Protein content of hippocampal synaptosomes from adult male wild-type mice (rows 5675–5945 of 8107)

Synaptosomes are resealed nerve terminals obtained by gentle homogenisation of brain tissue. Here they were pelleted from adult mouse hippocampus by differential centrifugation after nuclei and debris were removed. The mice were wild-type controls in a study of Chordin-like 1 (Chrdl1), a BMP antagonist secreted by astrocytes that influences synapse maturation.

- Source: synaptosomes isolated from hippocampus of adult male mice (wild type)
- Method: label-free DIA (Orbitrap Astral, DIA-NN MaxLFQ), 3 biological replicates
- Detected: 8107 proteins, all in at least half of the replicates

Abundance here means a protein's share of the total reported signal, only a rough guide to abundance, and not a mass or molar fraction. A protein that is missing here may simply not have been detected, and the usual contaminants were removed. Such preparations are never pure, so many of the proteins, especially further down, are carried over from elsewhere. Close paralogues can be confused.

gene	protein id	name	abundance (ppm)	detected in	annotated in
Slc38a2	Q8CFE6	Sodium-coupled neutral amino acid symporter 2	2.9	3/3	cell membrane
Nolc1	E9Q5C9	Nucleolar and coiled-body phosphoprotein 1	2.9	3/3	nucleus and nucleolus
Stambpl1	Q76N33	AMSH-like protease	2.9	3/3	
Slit2	Q9R1B9	Slit homolog 2 protein	2.9	3/3	secreted
Syt6	Q9R0N8	Synaptotagmin-6	2.9	3/3	cytoplasmic vesicle and secretory vesicle
Ipo13	Q8K0C1	Importin-13	2.8	3/3	cytoplasm and nucleus
Rims3	Q80U57	Regulating synaptic membrane exocytosis protein 3	2.8	3/3	synapse
Ptbp3	Q8BHD7	Polypyrimidine tract-binding protein 3	2.8	3/3	
Jakmip2	Jakmip2		2.8	3/3	
Tmem135	Q9CYV5	Transmembrane protein 135	2.8	3/3	mitochondrion and peroxisome
Focad	A2AKG8	Focadhesin	2.8	3/3	cell junction and focal adhesion
Nelfb	Q8C4Y3	Negative elongation factor B	2.8	3/3	nucleus
Dzip3	Q7TPV2	E3 ubiquitin-protein ligase DZIP3	2.8	3/3	cytoplasm
Stat2	Q9WVL2	Signal transducer and activator of transcription 2	2.8	3/3	cytoplasm and nucleus
Rnf150	Q5DTZ6	RING finger protein 150	2.8	3/3	membrane
Myorg	Q69ZQ1	Myogenesis-regulating glycosidase	2.8	3/3	nucleus and endoplasmic reticulum
Taf15	Taf15		2.8	2/3	
Pgm5	Q8BZF8	Phosphoglucomutase-like protein 5	2.8	3/3	cell junction and adherens junction
Chn2	Q80XD1	Beta-chimaerin	2.8	3/3	membrane
Mgst1	Q91VS7	Microsomal glutathione S-transferase 1	2.8	3/3	endoplasmic reticulum and mitochondrion
Luzp2	Q8BGY3	Leucine zipper protein 2	2.8	3/3	secreted
Rbm12	Q8R4X3	RNA-binding protein 12	2.8	3/3	nucleus
Cwc27	Q3TKY6	Spliceosome-associated protein CWC27 homolog	2.8	3/3	nucleus
Ttc39b	Q8BYY4	Tetratricopeptide repeat protein 39B	2.8	3/3	
Aqr	Q8CFQ3	RNA helicase aquarius	2.8	3/3	nucleus and nucleoplasm
Antxr1	Q9CZ52	Anthrax toxin receptor 1	2.8	3/3	cell membrane and cell projection
Cdk7	Q03147	Cyclin-dependent kinase 7	2.8	3/3	nucleus and cytoplasm
Zdhhc14	Q8BQQ1	Palmitoyltransferase ZDHHC14	2.8	3/3	endoplasmic reticulum and Golgi
Stat6	P52633	Signal transducer and transcription activator 6	2.8	3/3	cytoplasm and nucleus
Kctd10	Q922M3	BTB/POZ domain-containing adapter for CUL3-mediated RhoA degradation protein 3	2.8	3/3	nucleus
Stmn4	P63042	Stathmin-4	2.8	3/3	Golgi and cell projection
Rrm1	P07742	Ribonucleoside-diphosphate reductase large subunit	2.8	3/3	cytoplasm
R3hdm2	Q80TM6	R3H domain-containing protein 2	2.8	3/3	nucleus
Usp13	Q5BKP2	Ubiquitin carboxyl-terminal hydrolase 13	2.8	3/3	cytoplasm
Ubl5	Q9EPV8	Ubiquitin-like protein 5	2.8	3/3	cytoplasm and nucleus
Mettl13	Q91YR5	eEF1A lysine and N-terminal methyltransferase	2.8	3/3	cytoplasm and nucleus
Susd2	Q9DBX3	Sushi domain-containing protein 2	2.8	3/3	cell membrane
Ovca2	Q9D7E3	Esterase OVCA2	2.8	3/3	
TCAIM	Q66JZ4	T-cell activation inhibitor, mitochondrial	2.8	3/3	mitochondrion
Yif1a	Q91XB7	Protein YIF1A	2.8	3/3	endoplasmic reticulum and Golgi
Tor2a	Tor2a		2.8	3/3	
Dusp28	Q8BTR5	Dual specificity phosphatase 28	2.7	3/3	
Lrp4	Q8VI56	Low-density lipoprotein receptor-related protein 4	2.7	3/3	cell membrane
Vamp3	P63024	Vesicle-associated membrane protein 3	2.7	3/3	early endosome membrane and recycling endosome membrane
Raly	Q64012	RNA-binding protein Raly	2.7	3/3	nucleus
Gpr17	Q6NS65	Uracil nucleotide/cysteinyl leukotriene receptor	2.7	3/3	cell membrane
AW551984	AW551984	von Willebrand factor A domain-containing protein 5A	2.7	3/3	
Wdtc1	Q80ZK9	WD and tetratricopeptide repeats protein 1	2.7	3/3	
Slc1a6	O35544	Excitatory amino acid transporter 4	2.7	3/3	cell membrane
Galm	Q8K157	Galactose mutarotase	2.7	3/3	cytoplasm
Hgsnat	Q3UDW8	Heparan-alpha-glucosaminide N-acetyltransferase	2.7	3/3	lysosome
Serpinc1	P32261	Antithrombin-III	2.7	3/3	secreted and extracellular space
Ssrp1	Q08943	FACT complex subunit SSRP1	2.7	3/3	nucleus and chromosome
Trim25	Q61510	E3 ubiquitin/ISG15 ligase TRIM25	2.7	3/3	cytoplasm and stress granule
Slc35b1	P97858	Solute carrier family 35 member B1	2.7	3/3	endoplasmic reticulum
Slc25a17	O70579	Peroxisomal membrane protein PMP34	2.7	3/3	cytoplasm and peroxisome
Cd2ap	Q9JLQ0	CD2-associated protein	2.7	3/3	cytoplasm and cytoskeleton
Slc22a4	Q9Z306	Solute carrier family 22 member 4	2.7	3/3	apical cell membrane and mitochondrion
Fastkd5	Q7TMV3	FAST kinase domain-containing protein 5, mitochondrial	2.7	3/3	mitochondrion
Trub1	Q8C0D0	Pseudouridylate synthase TRUB1	2.7	3/3	nucleus and cytoplasm
Rtf1	A2AQ19	RNA polymerase-associated protein RTF1 homolog	2.7	3/3	nucleus and nucleoplasm
Adam9	Q61072	Disintegrin and metalloproteinase domain-containing protein 9	2.7	3/3	cell membrane
Gpc3	Q8CFZ4	Glypican-3	2.7	2/3	cell membrane
Grik5	Q61626	Glutamate receptor ionotropic, kainate 5	2.7	3/3	cell membrane and postsynaptic cell membrane
Xrcc1	Q60596	DNA repair protein XRCC1	2.7	3/3	nucleus and chromosome
Sf3a3	Q9D554	Splicing factor 3A subunit 3	2.7	3/3	nucleus
Ces1c	P23953	Carboxylesterase 1C	2.7	3/3	endoplasmic reticulum
Gkap1	Q9JMB0	G kinase-anchoring protein 1	2.7	3/3	Golgi
Cemip2	Q5FWI3	Cell surface hyaluronidase	2.7	3/3	cell membrane
Mettl9	Q9EPL4	Protein-L-histidine N-pros-methyltransferase	2.7	3/3	endoplasmic reticulum and mitochondrion
Sptlc2	P97363	Serine palmitoyltransferase 2	2.7	3/3	endoplasmic reticulum
Sdhaf1	Q3U276	Succinate dehydrogenase assembly factor 1, mitochondrial	2.7	3/3	mitochondrion
Nubp2	Q9R061	Cytosolic Fe-S cluster assembly factor NUBP2	2.7	3/3	nucleus and cytoplasm
Nat8f1	Q9JIZ0	N-acetyltransferase 8F1	2.7	3/3	membrane
Ncbp2	Q9CQ49	Nuclear cap-binding protein subunit 2	2.7	3/3	nucleus and cytoplasm
Ssh2	Q5SW75	Protein phosphatase Slingshot homolog 2	2.7	3/3	cytoplasm and cytoskeleton
Fa2h	Q5MPP0	Fatty acid 2-hydroxylase	2.7	3/3	endoplasmic reticulum and microsome membrane
Neurl4	Q5NCX5	Neuralized-like protein 4	2.7	3/3	cytoplasm and cytoskeleton
Pde9a	O70628	High affinity cGMP-specific 3',5'-cyclic phosphodiesterase 9A	2.7	3/3	cell projection and ruffle membrane
Zng1	Q8VEH6	Zinc-regulated GTPase metalloprotein activator 1	2.7	3/3	nucleus
Zpr1	Q62384	Zinc finger protein ZPR1	2.6	3/3	nucleus and cytoplasm
Abcb6	Q9DC29	ATP-binding cassette sub-family B member 6	2.6	3/3	cell membrane and mitochondrion
Pdgfrb	P05622	Platelet-derived growth factor receptor beta	2.6	3/3	cell membrane and cytoplasmic vesicle
Stn1	Q8K2X3	CST complex subunit STN1	2.6	3/3	nucleus and chromosome
Gtf2f2	Q8R0A0	General transcription factor IIF subunit 2	2.6	3/3	nucleus
Ift122	Q6NWV3	Intraflagellar transport protein 122 homolog	2.6	3/3	cell projection and cilium
Cherp	Q8CGZ0	Calcium homeostasis endoplasmic reticulum protein	2.6	3/3	cytoplasm and perinuclear region
Ptprk	P35822	Receptor-type tyrosine-protein phosphatase kappa	2.6	3/3	membrane
Kctd6	Q8BNL5	BTB/POZ domain-containing protein KCTD6	2.6	3/3	cytoplasm and myofibril
Magt1	Q9CQY5	Dolichyl-diphosphooligosaccharide--protein glycosyltransferase subunit MAGT1	2.6	3/3	cell membrane and endoplasmic reticulum
Myh11	O08638	Myosin-11	2.6	2/3	melanosome and cytoplasm
Nmnat2	Q8BNJ3	Nicotinamide/nicotinic acid mononucleotide adenylyltransferase 2	2.6	3/3	Golgi and cytoplasmic vesicle membrane
Plekha7	Q3UIL6	Pleckstrin homology domain-containing family A member 7	2.6	3/3	cell junction and adherens junction
Sbno1	Q689Z5	Protein strawberry notch homolog 1	2.6	3/3	nucleus
Poldip3	Q8BG81	Polymerase delta-interacting protein 3	2.6	3/3	nucleus and cytoplasm
Kctd9	Q80UN1	BTB/POZ domain-containing protein KCTD9	2.6	2/3	
Manba	Q8K2I4	Beta-mannosidase	2.6	3/3	lysosome
Cand2	Q6ZQ73	Cullin-associated NEDD8-dissociated protein 2	2.6	3/3	nucleus
Gid4	Q9CPY6	Glucose-induced degradation protein 4 homolog	2.6	3/3	
Ciao1	Q99KN2	Probable cytosolic iron-sulfur protein assembly protein CIAO1	2.6	3/3	cytoplasm
Olfm3	P63056	Noelin-3	2.6	3/3	secreted and synapse
Abca3	Q8R420	Phospholipid-transporting ATPase ABCA3	2.6	3/3	endosome and multivesicular body membrane
Luc7l	Q9CYI4	Putative RNA-binding protein Luc7-like 1	2.6	3/3	
Zmat2	Q9CPW7	Zinc finger matrin-type protein 2	2.6	3/3	nucleus
Mttp	O08601	Microsomal triglyceride transfer protein large subunit	2.6	3/3	endoplasmic reticulum and Golgi
Prkcz	Q02956	Protein kinase C zeta type	2.6	3/3	cytoplasm and endosome
Dus3l	Q91XI1	tRNA-dihydrouridine(47) synthase [NAD(P)(+)]-like	2.6	3/3	
Tbc1d7	Q9D0K0	TBC1 domain family member 7	2.6	3/3	lysosome and cytoplasmic vesicle
Dnal4	Q9DCM4	Dynein axonemal light chain 4	2.6	3/3	cytoplasm and cytoskeleton
Fn1	P11276	Fibronectin	2.6	3/3	secreted and extracellular space
Sesn3	Q9CYP7	Sestrin-3	2.6	3/3	cytoplasm
Sgpp1	Q9JI99	Sphingosine-1-phosphate phosphatase 1	2.6	3/3	endoplasmic reticulum and cell membrane
Lmcd1	Q8VEE1	LIM and cysteine-rich domains protein 1	2.6	3/3	cytoplasm and nucleus
Rnf220	Q6PDX6	E3 ubiquitin-protein ligase Rnf220	2.6	3/3	cytoplasm and nucleus
Cdh6	P97326	Cadherin-6	2.6	3/3	cell membrane
Plekho2	Q8K124	Pleckstrin homology domain-containing family O member 2	2.6	3/3	
Myo1f	P70248	Unconventional myosin-If	2.6	3/3	
P4ha1	Q60715	Prolyl 4-hydroxylase subunit alpha-1	2.6	3/3	endoplasmic reticulum
Atp6v0a2	P15920	V-type proton ATPase 116 kDa subunit a 2	2.6	3/3	cell membrane and endosome membrane
Dnlz	Q9D113	DNL-type zinc finger protein	2.6	3/3	mitochondrion
Sstr2	P30875	Somatostatin receptor type 2	2.6	3/3	cell membrane and cytoplasm
Slc7a1	Q09143	High affinity cationic amino acid transporter 1	2.6	3/3	cell membrane
Dph5	Q9CWQ0	Diphthine methyl ester synthase	2.6	3/3	
Tmem165	P52875	Putative divalent cation/proton antiporter TMEM165	2.6	3/3	Golgi
Tlcd4	Q8CGF5	TLC domain-containing protein 4	2.6	3/3	membrane
Tdrd7	Q8K1H1	Tudor domain-containing protein 7	2.6	3/3	cytoplasm
Gpam	Q61586	Glycerol-3-phosphate acyltransferase 1, mitochondrial	2.6	3/3	mitochondrion
Kifc2	O08672	Kinesin-like protein KIFC2	2.6	3/3	cytoplasm and cytoskeleton
Dennd6a	Q8BH65	Protein DENND6A	2.6	3/3	recycling endosome and cytoplasm
Hook1	Q8BIL5	Protein Hook homolog 1	2.6	3/3	cytoplasm and cytoskeleton
Fbxl18	Fbxl18		2.6	3/3	
Srp9	P49962	Signal recognition particle 9 kDa protein	2.6	3/3	cytoplasm
Camk1g	Q91VB2	Calcium/calmodulin-dependent protein kinase type 1G	2.5	3/3	cytoplasm and Golgi
Dcaf5	Q80T85	DDB1- and CUL4-associated factor 5	2.5	3/3	
Smg9	Q9DB90	Nonsense-mediated mRNA decay factor SMG9	2.5	3/3	
Zmym2	Q9CU65	Zinc finger MYM-type protein 2	2.5	2/3	nucleus
Naa12	Naa12		2.5	3/3	
Higd2a	Q9CQJ1	HIG1 domain family member 2A	2.5	3/3	mitochondrion
Dbr1	Q923B1	Lariat debranching enzyme	2.5	2/3	nucleus
Fam131a	Q8BWU3	Protein FAM131A	2.5	3/3	
Cstf2	Q8BIQ5	Cleavage stimulation factor subunit 2	2.5	3/3	nucleus
Kcnab3	P97382	Voltage-gated potassium channel subunit beta-3	2.5	3/3	cytoplasm
Papola	Q61183	Poly(A) polymerase alpha	2.5	3/3	nucleus
Eef2k	O08796	Eukaryotic elongation factor 2 kinase	2.5	3/3	
Dusp15	Q8R4V2	Dual specificity protein phosphatase 15	2.5	3/3	cell membrane
Itga3	Q62470	Integrin alpha-3	2.5	3/3	cell membrane and cell projection
Lpcat2	Q8BYI6	Lysophosphatidylcholine acyltransferase 2	2.5	3/3	endoplasmic reticulum and Golgi
Cep41	Q99NF3	Centrosomal protein of 41 kDa	2.5	3/3	cytoplasm and cytoskeleton
Pex10	B1AUE5	Peroxisome biogenesis factor 10	2.5	3/3	peroxisome
Ighm	P01872	Immunoglobulin heavy constant mu	2.5	3/3	secreted and cell membrane
Foxk1	P42128	Forkhead box protein K1	2.5	3/3	nucleus and cytoplasm
Plxdc1	Q91ZV7	Plexin domain-containing protein 1	2.5	3/3	cell membrane and cell junction
Htatsf1	Q8BGC0	17S U2 SnRNP complex component HTATSF1	2.5	3/3	nucleus and chromosome
Crlf3	Q9Z2L7	Cytokine receptor-like factor 3	2.5	3/3	cytoplasm
Mtmr3	Q8K296	Phosphatidylinositol-3,5-bisphosphate 3-phosphatase MTMR3	2.5	3/3	cytoplasm and cytosol
Rpa2	Q62193	Replication protein A 32 kDa subunit	2.5	3/3	nucleus and pml body
Senp8	Q9D2Z4	Sentrin-specific protease 8	2.5	3/3	
Nup214	Q80U93	Nuclear pore complex protein Nup214	2.5	3/3	nucleus and nuclear pore complex
Fv1	P70213	Friend virus susceptibility protein 1	2.5	3/3	
Upf3b	Upf3b		2.5	3/3	
Pter	Q60866	N-acetyltaurine hydrolase	2.5	3/3	cytoplasm and cytosol
Rab11a	P62492	Ras-related protein Rab-11A	2.5	3/3	cell membrane and endosome membrane
Slc30a7	Q9JKN1	Zinc transporter 7	2.5	3/3	Golgi and cytoplasmic vesicle
Tex10	Q3URQ0	Testis-expressed protein 10	2.5	3/3	nucleus and nucleolus
Acad10	Q8K370	Acyl-CoA dehydrogenase family member 10	2.5	3/3	
Ighg2c	Ighg2c		2.5	3/3	
Rpusd3	Q14AI6	Mitochondrial mRNA pseudouridine synthase Rpusd3	2.5	3/3	mitochondrion
Man1a1	P45700	Mannosyl-oligosaccharide 1,2-alpha-mannosidase IA	2.5	3/3	Golgi
Crls1	Q80ZM8	Cardiolipin synthase (CMP-forming)	2.5	3/3	mitochondrion
Rapgef5	Q8C0Q9	Rap guanine nucleotide exchange factor 5	2.5	3/3	nucleus
Mtmr10	Q7TPM9	Myotubularin-related protein 10	2.5	3/3	
Khk	P97328	Ketohexokinase	2.5	3/3	
Tmem41a	Q9D8U2	Transmembrane protein 41A	2.5	3/3	membrane
Abcb1b	P06795	ATP-dependent translocase ABCB1	2.5	3/3	cell membrane and apical cell membrane
Slc13a3	Q91Y63	Na(+)/dicarboxylate cotransporter 3	2.5	3/3	cell membrane
Kcnh1	Q60603	Voltage-gated delayed rectifier potassium channel KCNH1	2.5	3/3	cell membrane and nucleus
Atp23	Q9CWQ3	Mitochondrial inner membrane protease ATP23 homolog	2.5	3/3	
Dek	Q7TNV0	Protein DEK	2.5	3/3	nucleus
Pik3ca	P42337	Phosphatidylinositol 4,5-bisphosphate 3-kinase catalytic subunit alpha isoform	2.5	3/3	
Large1	Q9Z1M7	Xylosyl- and glucuronyltransferase LARGE1	2.4	3/3	Golgi
Prmt9	Q3U3W5	Protein arginine N-methyltransferase 9	2.4	3/3	cytoplasm
Cpne9	Q1RLL3	Copine-9	2.4	3/3	
Pvr	Pvr		2.4	3/3	
Sf3b4	Q8QZY9	Splicing factor 3B subunit 4	2.4	3/3	nucleus
Pdap1	Q3UHX2	28 kDa heat- and acid-stable phosphoprotein	2.4	3/3	
Tcof1	O08784	Treacle protein	2.4	3/3	nucleus and nucleolus
Unc119	Q9Z2R6	Protein unc-119 homolog A	2.4	3/3	cytoplasm and cytoskeleton
Ahsa2	Q8N9S3	Activator of 90 kDa heat shock protein ATPase homolog 2	2.4	3/3	
Cog8	Q9JJA2	Conserved oligomeric Golgi complex subunit 8	2.4	3/3	Golgi
Lurap1l	Q8K2P1	Leucine rich adaptor protein 1-like	2.4	3/3	
Smurf2	A2A5Z6	E3 ubiquitin-protein ligase SMURF2	2.4	3/3	nucleus and cytoplasm
Gtf2b	P62915	Transcription initiation factor IIB	2.4	3/3	nucleus and chromosome
Rcan3	Q9JKK0	Calcipressin-3	2.4	3/3	
Pmvk	Q9D1G2	Phosphomevalonate kinase	2.4	3/3	cytoplasm and cytosol
Tmem50b	Q9D1X9	Transmembrane protein 50B	2.4	3/3	endoplasmic reticulum and Golgi
Sanbr	Q68FF0	SANT and BTB domain regulator of class switch recombination	2.4	3/3	
D3Ertd751e	Q8BGN2	UPF0462 protein C4orf33 homolog	2.4	3/3	
Cdh12	Q5RJH3	Cadherin-12	2.4	3/3	cell membrane
Trpc1	Q61056	Short transient receptor potential channel 1	2.4	3/3	cell membrane
Slc5a7	Q8BGY9	High affinity choline transporter 1	2.4	3/3	presynaptic cell membrane and cell projection
Polr2e	Q80UW8	DNA-directed RNA polymerases I, II, and III subunit RPABC1	2.4	3/3	nucleus and nucleolus
Dusp14	Q9JLY7	Dual specificity protein phosphatase 14	2.4	3/3	
Unc80	Q8BLN6	Protein unc-80 homolog	2.4	3/3	cell membrane and cell projection
Slc35f1	Q8BGK5	Solute carrier family 35 member F1	2.4	3/3	cytoplasmic vesicle and secretory vesicle
Pds5b	Q4VA53	Sister chromatid cohesion protein PDS5 homolog B	2.4	3/3	nucleus
Klhdc7a	A2APT9	Kelch domain-containing protein 7A	2.4	3/3	membrane
Pex3	Q9QXY9	Peroxisomal biogenesis factor 3	2.4	3/3	peroxisome
Chrm4	P32211	Muscarinic acetylcholine receptor M4	2.4	3/3	cell membrane and postsynaptic cell membrane
Kcnj2	P35561	Inward rectifier potassium channel 2	2.4	3/3	cell membrane and sarcolemma
Nkain4	Q9JMG4	Sodium/potassium-transporting ATPase subunit beta-1-interacting protein 4	2.4	3/3	cell membrane
Vstm2a	Q8R0A6	V-set and transmembrane domain-containing protein 2A	2.4	3/3	secreted
Riok3	Q9DBU3	Serine/threonine-protein kinase RIO3	2.4	3/3	cytoplasm
Zmat4	Q8BZ94	Zinc finger matrin-type protein 4	2.4	3/3	nucleus
Mug1	P28665	Murinoglobulin-1	2.4	3/3	secreted
Tesk1	O70146	Dual specificity testis-specific protein kinase 1	2.4	3/3	cytoplasm and perinuclear region
Ncoa1	P70365	Nuclear receptor coactivator 1	2.4	3/3	nucleus
Dennd5a	Q6PAL8	DENN domain-containing protein 5A	2.4	3/3	Golgi
Mrto4	Q9D0I8	mRNA turnover protein 4 homolog	2.4	3/3	nucleus and nucleolus
Gc	P21614	Vitamin D-binding protein	2.4	3/3	secreted
Fen1	P39749	Flap endonuclease 1	2.4	3/3	nucleus and nucleolus
Fdx1	P46656	Adrenodoxin, mitochondrial	2.3	3/3	mitochondrion
Ubtd2	Q6PGH0	Ubiquitin domain-containing protein 2	2.3	3/3	cytoplasm
Naa38	Q9D2U5	N-alpha-acetyltransferase 38, NatC auxiliary subunit	2.3	3/3	cytoplasm and nucleus
Cux1	Cux1		2.3	3/3	
Pex6	Q99LC9	Peroxisomal ATPase PEX6	2.3	3/3	cytoplasm and cytosol
Zfr	O88532	Zinc finger RNA-binding protein	2.3	3/3	nucleus and cytoplasm
Cbx5	Q61686	Chromobox protein homolog 5	2.3	3/3	nucleus and chromosome
Unk	Q8BL48	RING finger protein unkempt homolog	2.3	3/3	cytoplasm
Pofut1	Q91ZW2	GDP-fucose protein O-fucosyltransferase 1	2.3	3/3	endoplasmic reticulum
Tom1l1	Q923U0	TOM1-like protein 1	2.3	3/3	Golgi and endosome membrane
Amot	Q8VHG2	Angiomotin	2.3	3/3	cell junction and tight junction
Tle3	Q08122	Transducin-like enhancer protein 3	2.3	3/3	nucleus
Cfdp1	O88271	Craniofacial development protein 1	2.3	3/3	chromosome and centromere
Myd88	P22366	Myeloid differentiation primary response protein MyD88	2.3	3/3	cytoplasm and nucleus
Osbpl11	Q8CI95	Oxysterol-binding protein-related protein 11	2.3	3/3	late endosome membrane and Golgi
Sypl2	O89104	Synaptophysin-like protein 2	2.3	3/3	membrane
Lipt2	Q9D009	Octanoyl-[acyl-carrier-protein]:protein N-octanoyltransferase LIPT2, mitochondrial	2.3	3/3	mitochondrion
Prorp	Q8JZY4	Mitochondrial ribonuclease P catalytic subunit	2.3	3/3	mitochondrion
Lipt1	Q8VCM4	Lipoyl amidotransferase LIPT1, mitochondrial	2.3	3/3	mitochondrion
Mospd2	Q9CWP6	Motile sperm domain-containing protein 2	2.3	3/3	endoplasmic reticulum
Aif1	O70200	Allograft inflammatory factor 1	2.3	3/3	cytoplasm and cytoskeleton
Arhgef1	Q61210	Rho guanine nucleotide exchange factor 1	2.3	3/3	cytoplasm and membrane
Tyw1	Q8BJM7	S-adenosyl-L-methionine-dependent tRNA 4-demethylwyosine synthase TYW1	2.3	3/3	
Sos2	Q02384	Son of sevenless homolog 2	2.3	3/3	
Gpat4	Q8K2C8	Glycerol-3-phosphate acyltransferase 4	2.3	3/3	endoplasmic reticulum
Creg1	O88668	Protein CREG1	2.3	3/3	secreted
Il6st	Q00560	Interleukin-6 receptor subunit beta	2.3	3/3	cell membrane
Tfb1m	Q8JZM0	Dimethyladenosine transferase 1, mitochondrial	2.3	3/3	mitochondrion
Notch2	O35516	Neurogenic locus notch homolog protein 2	2.3	3/3	cell membrane and nucleus
Ncoa5	Q91W39	Nuclear receptor coactivator 5	2.3	3/3	nucleus
Klhl11	Q8CE33	Kelch-like protein 11	2.3	3/3	
Ggh	Q9Z0L8	Gamma-glutamyl hydrolase	2.3	3/3	secreted and extracellular space
Spred3	Q6P6N5	Sprouty-related, EVH1 domain-containing protein 3	2.3	3/3	cell membrane
Cog5	Q8C0L8	Conserved oligomeric Golgi complex subunit 5	2.3	3/3	cytoplasm and cytosol
Ube2a	Q9Z255	Ubiquitin-conjugating enzyme E2 A	2.3	3/3	late endosome and lysosome
Psmb8	P28063	Proteasome subunit beta type-8	2.3	3/3	cytoplasm and nucleus
Cntnap5b	Q0V8T8	Contactin-associated protein like 5-2	2.3	3/3	membrane
Prpf6	Q91YR7	Pre-mRNA-processing factor 6	2.3	3/3	nucleus and nucleoplasm
Vstm2b	Q9JME9	V-set and transmembrane domain-containing protein 2B	2.3	3/3	membrane
Fzd3	Q61086	Frizzled-3	2.3	3/3	membrane and cell membrane
Tmem260	Q8BMD6	Protein O-mannosyl-transferase TMEM260	2.3	3/3	endoplasmic reticulum
Arap2	Q8BZ05	Arf-GAP with Rho-GAP domain, ANK repeat and PH domain-containing protein 2	2.3	3/3	cytoplasm
Nop16	Q9CPT5	Nucleolar protein 16	2.3	3/3	nucleus and nucleolus
Mettl17	Q3U2U7	Ribosome assembly protein METTL17, mitochondrial	2.3	2/3	mitochondrion
Plcd4	Q8K3R3	1-phosphatidylinositol 4,5-bisphosphate phosphodiesterase delta-4	2.3	3/3	membrane and nucleus
Celf5	Celf5		2.3	3/3	
Eogt	Q8BYW9	EGF domain-specific O-linked N-acetylglucosamine transferase	2.3	3/3	endoplasmic reticulum
Rgs9	O54828	Regulator of G-protein signaling 9	2.3	3/3	membrane
Bco2	Q99NF1	Carotenoid-cleaving dioxygenase, mitochondrial	2.3	3/3	mitochondrion
Kank4	Q6P9J5	KN motif and ankyrin repeat domain-containing protein 4	2.3	3/3	cytoplasm
Lsm11	Q8BUV6	U7 snRNA-associated Sm-like protein LSm11	2.3	3/3	nucleus